PC 16:0_24:4

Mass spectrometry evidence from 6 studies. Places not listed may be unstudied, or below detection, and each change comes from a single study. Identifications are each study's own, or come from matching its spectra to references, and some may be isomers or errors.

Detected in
• blood plasma (Homo sapiens): 2 studies
• basal ganglia (Mus musculus): 2 studies
• cerebellum (Mus musculus): 2 studies
• cerebral cortex (Mus musculus): 2 studies
• hippocampus (Mus musculus): 2 studies
• hypothalamus (Mus musculus): 2 studies
• medulla (Mus musculus): 2 studies
• midbrain (Mus musculus): 2 studies
• olfactory bulb (Mus musculus): 2 studies
• pons (Mus musculus): 2 studies
• thalamus (Mus musculus): 2 studies
• Hep3B cells (Homo sapiens): 1 study
• testis (Mus musculus): 1 study